**Arabidopsis thaliana Dirigent protein 5 (DIR5)**

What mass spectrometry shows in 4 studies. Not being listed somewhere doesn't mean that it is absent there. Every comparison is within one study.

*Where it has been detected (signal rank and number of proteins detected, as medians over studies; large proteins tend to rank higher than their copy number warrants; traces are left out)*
- root  rank 2900 of 6600 (3 studies, 1200 to 2900)
- whole plant  rank 6600 of 10000 (1 study)

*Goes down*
- roots of 15-day-old Arabidopsis thaliana seedlings | ctu2 mutant vs wild type | 2-fold (n=6)